Kinetochore protein SPC25 (SPC25), Saccharomyces cerevisiae

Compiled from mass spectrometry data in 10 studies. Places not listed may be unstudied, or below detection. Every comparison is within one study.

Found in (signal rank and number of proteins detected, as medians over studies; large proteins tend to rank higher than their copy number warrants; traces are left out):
  cultured cells [no. 2600 of 4200 (8 studies, middle half 2400 to 2700)]

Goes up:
  Saccharomyces cerevisiae anchor-away strain cells | Hsf1 depletion with Msn2/Msn4 deletion vs control strain, at 37 °C for 30 min | 2.2-fold (n=3)

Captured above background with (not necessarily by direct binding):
  anti-FLAG pull-downs of Sgo1-6His-3FLAG from benomyl-arrested Saccharomyces cerevisiae cells vs anti-FLAG pull-downs of untagged Sgo1 from benomyl-arrested Saccharomyces cerevisiae cells | Sgo1-FLAG pull-down vs untagged control | 7.1-fold (n=5)